Glycine max Cysteine proteinase inhibitor (LOC100797842)

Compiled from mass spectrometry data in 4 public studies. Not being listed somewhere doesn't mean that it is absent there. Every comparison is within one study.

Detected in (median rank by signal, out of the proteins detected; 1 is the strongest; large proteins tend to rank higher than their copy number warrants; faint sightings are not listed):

leaf  #930 of 4500 (2 studies, 770 to 1100)
root  #1500 of 5500 (1 study)
alternative protein food  #1400 of 4300 (1 study)